== Fzd2 (Frizzled-2) in Mus musculus ==

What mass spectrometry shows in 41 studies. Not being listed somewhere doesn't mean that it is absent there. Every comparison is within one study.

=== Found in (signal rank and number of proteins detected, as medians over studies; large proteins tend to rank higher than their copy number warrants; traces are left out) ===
• fibroblasts; no. 2100 of 7900 (1 study)
• skin fibroblasts; no. 1900 of 5400 (1 study)
• cerebrospinal fluid; no. 1200 of 2200 (1 study)
• kidney glomerulus; no. 2900 of 8800 (1 study)
• tenocytes; no. 2500 of 6200 (1 study)
• thoracic aorta; no. 3100 of 7900 (1 study)
• embryonic fibroblasts; no. 2900 of 6900 (11 studies, middle half 2400 to 4400)
• ovary; no. 3300 of 7900 (1 study)
• GT1-7 cells; no. 2400 of 3700 (1 study)
• embryonic cerebral cortex; no. 3300 of 6200 (2 studies, 2600 to 4000)
• cortical astrocytes; no. 3400 of 6500 (1 study)
• posterior presomitic mesoderm; no. 3800 of 7800 (1 study)
• somites; no. 3800 of 7500 (1 study)
• cortex; no. 3600 of 6700 (1 study)
• gastruloids; no. 3000 of 4400 (1 study)
• hippocampus; no. 3900 of 7300 (3 studies, 3700 to 5600)
• cardiac outflow tract; no. 3700 of 6200 (1 study)
• NIH-3T3 cells; no. 3900 of 6800 (1 study)
• head; no. 3700 of 5800 (1 study)
• lung fibroblasts; no. 4200 of 7100 (1 study)
• anterior presomitic mesoderm; no. 4500 of 7500 (1 study)
• muscle stem cells; no. 4300 of 6900 (1 study)
• colon; no. 5000 of 8800 (1 study)
• hypothalamus; no. 4100 of 6000 (1 study)
• astrocytes; no. 4300 of 6200 (1 study)
• lung; no. 5200 of 9100 (2 studies, 4700 to 5700)
• stomach; no. 4900 of 8000 (2 studies, 4600 to 5200)
• testis; no. 6500 of 9600 (2 studies, 5800 to 7300)

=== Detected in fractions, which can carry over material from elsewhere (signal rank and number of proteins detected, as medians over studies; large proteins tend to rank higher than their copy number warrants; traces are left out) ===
• GT1-7 cells, light organelle pellet; no. 980 of 3500 (1 study)

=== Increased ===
• mouse embryonic fibroblasts and early iPSC colonies during reprogramming with Yamanaka factors | CYLD-deficient vs wild-type, day 3 of reprogramming | 2.2x (n=3)
• mouse embryonic stem cell-derived gastruloids | 72 h vs 0 h | 1.9x (n=3)
• mouse embryonic stem cell-derived gastruloids | 96 h vs 0 h | 3.4x (n=3)
• mouse embryonic stem cell-derived gastruloids | 120 h vs 0 h | 4.9x (n=3)
• lung tissue of mice | bleomycin-induced fibrosis at day 28 vs healthy day 0 | 1.6x (n=4)
• matrix vesicles isolated from extracellular matrix of MC3T3-E1 mouse osteoblast cultures | day 21 vs day 7 of osteogenic differentiation | 1.8x (n=3)

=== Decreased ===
• mouse embryonic fibroblasts and early iPSC colonies during reprogramming with Yamanaka factors | day 3 vs day 0 of reprogramming, wild-type | 3.8x (n=3)
• mouse embryonic fibroblasts and early iPSC colonies during reprogramming with Yamanaka factors | day 3 vs day 0 of reprogramming, CYLD-deficient | 2.6x (n=3)

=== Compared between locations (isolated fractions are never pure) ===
• mouse neural stem cells | nucleus vs cytosol | 1.9x higher (n=4)